E(bx) (Nucleosome-remodeling factor subunit NURF301), Drosophila melanogaster

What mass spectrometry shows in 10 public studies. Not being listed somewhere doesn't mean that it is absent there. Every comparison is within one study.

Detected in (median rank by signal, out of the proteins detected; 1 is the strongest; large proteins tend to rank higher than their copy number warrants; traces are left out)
S2R+ cells — rank 900 of 4200 (1 study)
prepupa — rank 1800 of 6900 (1 study)
larva — rank 1600 of 5100 (2 studies, 1300 to 1900)
head — rank 1700 of 5300 (3 studies, 1600 to 3400)

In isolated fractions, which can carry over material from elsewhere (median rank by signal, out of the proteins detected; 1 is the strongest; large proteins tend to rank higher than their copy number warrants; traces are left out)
embryo, nuclear matrix — rank 71 of 1300 (1 study)
Kc167 cells, nucleus — rank 240 of 3600 (1 study)
embryo, nucleus — rank 620 of 3600 (1 study)

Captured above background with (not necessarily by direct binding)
hangover-FLAG anti-FLAG IP vs untagged control anti-FLAG IP — nuclear extracts of Drosophila S2 cells — 8.2× (n=3)
hangover-GFP anti-GFP IP vs untagged control anti-GFP IP — nuclear extracts of Drosophila S2 cells — 33× (n=3)